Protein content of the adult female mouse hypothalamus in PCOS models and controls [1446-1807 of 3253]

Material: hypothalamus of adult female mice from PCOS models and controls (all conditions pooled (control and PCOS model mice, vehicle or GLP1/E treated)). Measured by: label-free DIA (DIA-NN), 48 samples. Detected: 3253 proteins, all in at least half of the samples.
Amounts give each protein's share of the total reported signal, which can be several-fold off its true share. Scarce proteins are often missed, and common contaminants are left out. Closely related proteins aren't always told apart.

| gene name | share (ppm) | found in |
| --- | --- | --- |
| Strn | 67 | 48/48 |
| Reps2 | 67 | 48/48 |
| Dnajc7 | 67 | 48/48 |
| Pip4k2c | 67 | 48/48 |
| Mydgf | 67 | 48/48 |
| Atp5pb | 67 | 48/48 |
| Pten | 67 | 48/48 |
| Rps15a | 67 | 48/48 |
| Amer2 | 67 | 48/48 |
| Fxyd6 | 67 | 48/48 |
| Farp1 | 66 | 48/48 |
| Gmppb | 66 | 48/48 |
| Atg7 | 66 | 48/48 |
| Acot9 | 66 | 48/48 |
| Atxn2l | 66 | 48/48 |
| H2bc7/H2bc14/H2bc3/… | 66 | 48/48 |
| Rsu1 | 66 | 48/48 |
| Nt5c3a | 66 | 48/48 |
| Rpl5 | 66 | 48/48 |
| Ubap2l | 66 | 48/48 |
| Cox4i1 | 65 | 48/48 |
| Pepd | 65 | 48/48 |
| Cspg5 | 65 | 48/48 |
| Elp1 | 65 | 48/48 |
| Pitpnm1 | 65 | 48/48 |
| Iqsec1 | 65 | 48/48 |
| Acy1 | 65 | 48/48 |
| Rps20 | 65 | 48/48 |
| Arhgef7 | 65 | 48/48 |
| Nolc1 | 65 | 47/48 |
| Atp1a2 | 65 | 48/48 |
| Qars1 | 65 | 48/48 |
| Pck2 | 65 | 48/48 |
| Slc1a2 | 65 | 48/48 |
| Nbea | 65 | 48/48 |
| Mapk10 | 65 | 48/48 |
| Oscp1 | 65 | 48/48 |
| Eif3a | 64 | 48/48 |
| Vcpip1 | 64 | 48/48 |
| Magi1 | 64 | 48/48 |
| Camkk2 | 64 | 48/48 |
| Agap1/Agap3 | 64 | 48/48 |
| Ndufs3 | 64 | 48/48 |
| Anln | 64 | 48/48 |
| Baiap3 | 64 | 48/48 |
| Atp2b1 | 63 | 48/48 |
| Cryzl1 | 63 | 48/48 |
| Copa | 63 | 48/48 |
| Chmp7 | 63 | 48/48 |
| Tardbp | 63 | 48/48 |
| Slc25a22 | 63 | 48/48 |
| Diras1 | 63 | 48/48 |
| Brk1 | 63 | 48/48 |
| Uba6 | 63 | 48/48 |
| Nploc4 | 63 | 48/48 |
| Cdh13 | 63 | 48/48 |
| Lman2 | 63 | 48/48 |
| Ttll12 | 62 | 48/48 |
| Synrg | 62 | 48/48 |
| Usp11 | 62 | 48/48 |
| Snx15 | 62 | 48/48 |
| Rap1b | 62 | 47/48 |
| Inpp4a | 62 | 48/48 |
| Gamt | 62 | 48/48 |
| Sirt5 | 62 | 48/48 |
| Psme2 | 62 | 48/48 |
| Nf1 | 61 | 48/48 |
| Grk2 | 61 | 48/48 |
| Ddx17 | 61 | 48/48 |
| Psme3 | 61 | 48/48 |
| Clstn1 | 61 | 48/48 |
| Ufd1 | 61 | 48/48 |
| Nudt2 | 61 | 48/48 |
| Pcnp | 61 | 48/48 |
| Slc17a6 | 61 | 48/48 |
| Rpl7 | 60 | 48/48 |
| Tars3 | 60 | 48/48 |
| Atpaf1 | 60 | 48/48 |
| Nova1 | 60 | 48/48 |
| S100a13 | 60 | 48/48 |
| Eml1 | 60 | 48/48 |
| Rexo2 | 60 | 48/48 |
| Prrc2c | 60 | 48/48 |
| Tnik | 60 | 48/48 |
| Cmas | 60 | 48/48 |
| Stub1 | 60 | 48/48 |
| Rbp1 | 60 | 48/48 |
| Lrpap1 | 60 | 48/48 |
| Lin7a | 60 | 48/48 |
| Ttc9 | 60 | 48/48 |
| Plaa | 60 | 48/48 |
| Naa50 | 60 | 48/48 |
| Hspb1 | 60 | 48/48 |
| Gnpda1 | 59 | 48/48 |
| Slc3a2 | 59 | 48/48 |
| Clybl | 59 | 48/48 |
| Nrbp2 | 59 | 48/48 |
| Syt5 | 59 | 47/48 |
| Tubal3 | 59 | 48/48 |
| Atl1 | 59 | 48/48 |
| Pa2g4 | 59 | 48/48 |
| Tnpo2 | 59 | 48/48 |
| Srgap3 | 59 | 48/48 |
| Nudt9 | 59 | 48/48 |
| Prkar1a | 59 | 48/48 |
| Hnrnpa0 | 59 | 48/48 |
| Aldh1b1 | 58 | 48/48 |
| Braf | 58 | 48/48 |
| Aldh1a7/Aldh1a1 | 58 | 48/48 |
| Rps4x | 58 | 48/48 |
| Gbe1 | 58 | 48/48 |
| Gyg1 | 58 | 48/48 |
| Cask | 58 | 48/48 |
| Stx7 | 58 | 48/48 |
| Ttn | 58 | 48/48 |
| Rpl18 | 58 | 48/48 |
| Prmt5 | 58 | 48/48 |
| Rheb | 58 | 48/48 |
| Mug1 | 58 | 48/48 |
| Elp3 | 58 | 48/48 |
| Ighg2b | 58 | 41/48 |
| Bpgm | 57 | 48/48 |
| Fgb | 57 | 48/48 |
| Rps13 | 57 | 48/48 |
| Pacs2 | 57 | 48/48 |
| Hmox2 | 57 | 48/48 |
| Naa10 | 57 | 48/48 |
| Strn3 | 57 | 48/48 |
| Cpsf6 | 57 | 48/48 |
| Nck1 | 57 | 48/48 |
| Cdc42ep4 | 57 | 48/48 |
| Nova2 | 57 | 48/48 |
| Syap1 | 57 | 48/48 |
| Eif3i | 57 | 48/48 |
| Coasy | 57 | 48/48 |
| Abhd10 | 57 | 48/48 |
| Txndc9 | 56 | 48/48 |
| Ap1s2 | 56 | 47/48 |
| Psmd12 | 56 | 48/48 |
| Ppp2ca | 56 | 48/48 |
| Anxa2 | 56 | 48/48 |
| Usp46 | 56 | 48/48 |
| Oxsr1 | 56 | 48/48 |
| Trnt1 | 56 | 48/48 |
| Gnas | 56 | 48/48 |
| Commd2 | 56 | 48/48 |
| Gnai1 | 56 | 48/48 |
| Cox6c | 56 | 48/48 |
| Ddx5 | 56 | 48/48 |
| Coq9 | 55 | 48/48 |
| Atg4b | 55 | 48/48 |
| Atp5mf | 55 | 48/48 |
| Rpl14 | 55 | 48/48 |
| Rpl3 | 55 | 48/48 |
| Amdhd2 | 55 | 47/48 |
| Acaca | 55 | 48/48 |
| Ap3m2 | 55 | 48/48 |
| Copb1 | 55 | 48/48 |
| Iars2 | 55 | 48/48 |
| Nt5c2 | 55 | 48/48 |
| Hpcal4 | 55 | 48/48 |
| Fgf14 | 55 | 48/48 |
| Wipf3 | 55 | 48/48 |
| Ppp1r1b | 55 | 48/48 |
| Etnppl | 55 | 48/48 |
| Hdgfl2 | 54 | 48/48 |
| Snta1 | 54 | 48/48 |
| Txndc5 | 54 | 48/48 |
| Manf | 54 | 48/48 |
| Eps15 | 54 | 48/48 |
| Hnrnpm | 54 | 48/48 |
| Usp7 | 54 | 48/48 |
| App | 54 | 48/48 |
| Serbp1 | 53 | 48/48 |
| Ampd3 | 53 | 48/48 |
| Crocc | 53 | 48/48 |
| Gucy1b1 | 53 | 48/48 |
| Agt | 53 | 48/48 |
| Rpl13 | 53 | 48/48 |
| Phactr1 | 53 | 48/48 |
| Mccc2 | 53 | 48/48 |
| Rpl27 | 53 | 48/48 |
| Psmg1 | 53 | 47/48 |
| Nisch | 53 | 48/48 |
| Idi1 | 53 | 48/48 |
| Ssb | 53 | 48/48 |
| Ppp2r2d | 53 | 48/48 |
| Q9D9H8 | 53 | 48/48 |
| Cat | 53 | 48/48 |
| Lrrc57 | 52 | 48/48 |
| Rab6b | 52 | 48/48 |
| Gmds | 52 | 48/48 |
| Uqcrq | 52 | 47/48 |
| Ipo7 | 52 | 48/48 |
| Nono | 52 | 48/48 |
| Thtpa | 52 | 48/48 |
| Lrrc40 | 52 | 48/48 |
| Tpr | 52 | 48/48 |
| Enpp6 | 52 | 48/48 |
| Add3 | 52 | 48/48 |
| Fahd1 | 52 | 48/48 |
| Gstt3 | 52 | 48/48 |
| Actr1b | 52 | 48/48 |
| Prkcd | 52 | 48/48 |
| Commd10 | 52 | 48/48 |
| Rragc | 52 | 48/48 |
| Tp53bp1 | 51 | 48/48 |
| Sms | 51 | 48/48 |
| Csk | 51 | 48/48 |
| Cda | 51 | 48/48 |
| Atp2b4 | 51 | 44/48 |
| Ciapin1 | 51 | 48/48 |
| Tmem30a | 50 | 48/48 |
| Rab4b | 50 | 48/48 |
| Tbl1xr1/Tbl1x | 50 | 47/48 |
| Ndufa13 | 50 | 48/48 |
| Dr1 | 50 | 48/48 |
| Arhgap44 | 50 | 48/48 |
| Acadvl | 50 | 48/48 |
| Dpp8 | 50 | 48/48 |
| Rps10 | 50 | 48/48 |
| Nefm | 50 | 48/48 |
| Ppm1e | 50 | 48/48 |
| Abce1 | 50 | 48/48 |
| Mapk8ip3 | 49 | 48/48 |
| Lrpprc | 49 | 48/48 |
| Dag1 | 49 | 47/48 |
| Ilf2 | 49 | 48/48 |
| Fbxl16 | 49 | 48/48 |
| Gas7 | 49 | 48/48 |
| Zwint | 49 | 46/48 |
| Ttc1 | 49 | 48/48 |
| Lsm12 | 49 | 48/48 |
| H1-4 | 49 | 48/48 |
| Ppif | 49 | 48/48 |
| Camk1d | 49 | 48/48 |
| Nptn | 49 | 48/48 |
| Ranbp3 | 49 | 48/48 |
| Coro7 | 48 | 48/48 |
| Ptk2b | 48 | 48/48 |
| Chmp1a | 48 | 48/48 |
| Elavl2/Elavl4 | 48 | 48/48 |
| Myh10 | 48 | 48/48 |
| Camkk1 | 48 | 48/48 |
| Lsm2 | 48 | 48/48 |
| Pdcd4 | 48 | 48/48 |
| Rpl19 | 48 | 48/48 |
| Usp4 | 48 | 48/48 |
| Twf1 | 48 | 48/48 |
| Fntb | 47 | 48/48 |
| Sbds | 47 | 48/48 |
| Tpmt | 47 | 48/48 |
| Plcl1 | 47 | 48/48 |
| Fermt2 | 47 | 48/48 |
| Shfl | 47 | 46/48 |
| Rabif | 47 | 48/48 |
| Rab8a | 47 | 48/48 |
| Cul4b | 47 | 48/48 |
| Tnpo3 | 47 | 48/48 |
| Acot11 | 47 | 48/48 |
| Sash1 | 47 | 46/48 |
| Exoc1 | 47 | 48/48 |
| Akr1b7 | 47 | 48/48 |
| Rab11fip5 | 47 | 48/48 |
| Snrpa1 | 46 | 48/48 |
| Gmpr | 46 | 48/48 |
| Hcfc1 | 46 | 48/48 |
| Eif4g1 | 46 | 48/48 |
| Rabgef1 | 46 | 48/48 |
| Ndufs4 | 46 | 48/48 |
| Gnaq | 46 | 48/48 |
| Tph2 | 46 | 48/48 |
| Lmna | 46 | 48/48 |
| Camsap3 | 46 | 48/48 |
| Gm2a | 46 | 48/48 |
| Spart | 46 | 48/48 |
| Ahsg | 46 | 48/48 |
| Rapgef2 | 46 | 48/48 |
| Syn3 | 46 | 48/48 |
| Exoc3 | 45 | 48/48 |
| Cadm1 | 45 | 48/48 |
| Cluh | 45 | 48/48 |
| Rcan1 | 45 | 48/48 |
| Acadsb | 45 | 48/48 |
| Mrtfb | 45 | 48/48 |
| Erc1 | 45 | 48/48 |
| Tbcd | 45 | 48/48 |
| Psph | 45 | 48/48 |
| Osbp | 45 | 48/48 |
| Ccdc22 | 45 | 48/48 |
| Cyria | 45 | 48/48 |
| Lars1 | 45 | 48/48 |
| Gorasp2 | 44 | 48/48 |
| Akr1b8 | 44 | 48/48 |
| Mars1 | 44 | 48/48 |
| Cirbp | 44 | 48/48 |
| Coro2b | 44 | 48/48 |
| Phb1 | 44 | 48/48 |
| Prps2/Prps1 | 44 | 48/48 |
| Afg3l2 | 44 | 37/48 |
| Uba3 | 44 | 48/48 |
| Arfgap2 | 44 | 48/48 |
| Cnn3 | 44 | 48/48 |
| Vps4a | 44 | 48/48 |
| Avp | 44 | 46/48 |
| Fdx2 | 44 | 48/48 |
| Sos1 | 44 | 48/48 |
| Vps11 | 44 | 48/48 |
| Mob1b/Mob1a | 43 | 48/48 |
| Nos1 | 43 | 48/48 |
| Acss2 | 43 | 48/48 |
| Mtmr1 | 43 | 48/48 |
| Nras/Hras | 43 | 48/48 |
| Rbm8a | 43 | 48/48 |
| Copz1 | 43 | 48/48 |
| Sbf1 | 43 | 48/48 |
| Dcaf8 | 43 | 46/48 |
| Ankrd31 | 43 | 48/48 |
| Psmb3 | 43 | 48/48 |
| G3bp2 | 43 | 48/48 |
| Copb2 | 43 | 48/48 |
| Castor2 | 43 | 48/48 |
| Mob2 | 43 | 48/48 |
| Galk2 | 43 | 48/48 |
| Rab3gap1 | 43 | 48/48 |
| Strip1 | 43 | 48/48 |
| Tubg1 | 43 | 48/48 |
| Ankmy2 | 43 | 48/48 |
| Clic1 | 43 | 48/48 |
| Sdha | 43 | 48/48 |
| Sorbs2 | 43 | 48/48 |
| Eif2b5 | 43 | 48/48 |
| Rap1gap2 | 43 | 48/48 |
| Abraxas2 | 43 | 48/48 |
| Tceal5 | 43 | 48/48 |
| Mapk9 | 43 | 48/48 |
| Snrpa | 43 | 48/48 |
| Hmgb3 | 42 | 48/48 |
| Phyhd1 | 42 | 48/48 |
| Tars1 | 42 | 48/48 |
| Dlgap4 | 42 | 48/48 |
| Acsl6 | 42 | 48/48 |
| Cd47 | 42 | 48/48 |
| Ptprn2 | 42 | 48/48 |
| Gfap | 42 | 48/48 |
| Rwdd2a | 42 | 48/48 |
| Hnrnpc | 42 | 48/48 |
| Arih1 | 41 | 48/48 |
| Ccdc91 | 41 | 48/48 |
| Haghl | 41 | 46/48 |
| Eif3d | 41 | 48/48 |
| Sh3bgrl2 | 41 | 48/48 |
| Gabarapl1 | 41 | 48/48 |
| Rab22a | 41 | 48/48 |
| Usp15 | 41 | 48/48 |
| Nln | 41 | 48/48 |
| Stk25 | 41 | 46/48 |
| Ocrl | 41 | 48/48 |
| Ctps2 | 41 | 48/48 |
| Armt1 | 41 | 48/48 |
| Ndufs6 | 41 | 48/48 |
| Uros | 41 | 48/48 |